Tb927.1.1710 transmembrane protein, conserved in Trypanosoma brucei

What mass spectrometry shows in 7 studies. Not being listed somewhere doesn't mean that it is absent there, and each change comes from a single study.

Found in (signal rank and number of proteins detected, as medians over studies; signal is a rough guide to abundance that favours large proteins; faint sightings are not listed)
bloodstream-form parasites (Trypanosoma brucei brucei with Mus musculus) [no. 1800 of 5300 (1 study)]
bloodstream form [no. 1600 of 3900 (1 study)]
cultured cells [no. 1800 of 3600 (5 studies, 1100 to 2200)]